ppnP (Pyrimidine/purine nucleoside phosphorylase) in Pseudomonas aeruginosa

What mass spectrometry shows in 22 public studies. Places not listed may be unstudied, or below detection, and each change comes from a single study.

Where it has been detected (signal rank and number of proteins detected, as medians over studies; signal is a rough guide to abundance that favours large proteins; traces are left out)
- pellicle biofilm	rank 470 of 1800 (1 study)
- intracellular in epithelial cells (Pseudomonas aeruginosa with Homo sapiens)	rank 990 of 4200 (1 study)
- cultured cells	rank 850 of 2600 (18 studies, middle half 560 to 1100)
- cultured cells (Pseudomonas aeruginosa with Pseudomonas phage phiKZ)	rank 1200 of 3000 (2 studies, 860 to 1600)

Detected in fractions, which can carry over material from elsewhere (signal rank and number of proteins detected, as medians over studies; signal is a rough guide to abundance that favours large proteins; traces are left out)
- cultured cells, soluble fraction	rank 160 of 2200 (1 study)
- cultured cells, membranes	rank 400 of 3600 (1 study)

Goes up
- Pseudomonas aeruginosa PA14 cultures; SsoPox W263I lactonase vs inactive SsoPox 5A8: 1.5× (n=4)
- Pseudomonas aeruginosa PA14 cultures; SsoPox W263I plus GcL lactonases vs inactive SsoPox 5A8: 1.9× (n=4)
- Pseudomonas aeruginosa cultured in LB medium to early stationary phase; oxaborole-resistant mutant 5 vs wild type: 3.5× (n=4)
- Pseudomonas aeruginosa cultured in LB medium to early stationary phase; oxaborole-resistant mutant 7 vs wild type: 3.5× (n=4)
- Pseudomonas aeruginosa cultured in LB medium to early stationary phase; oxaborole-resistant mutant 10 vs wild type: 3.8× (n=4)
- Pseudomonas aeruginosa cultured in LB medium to early stationary phase; oxaborole-resistant mutant 11 vs wild type: 4.2× (n=4)
- Pseudomonas aeruginosa UCBPP-PA14 cells in MOPS minimal medium; nutrient-replete growth vs 48 h nitrogen starvation: 2.2× (n=4)

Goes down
- Pseudomonas aeruginosa clinical isolate LESB58 grown in cation-adjusted Mueller-Hinton broth; carbenicillin (4 h) vs untreated 4 h control: 2.1× (n=4)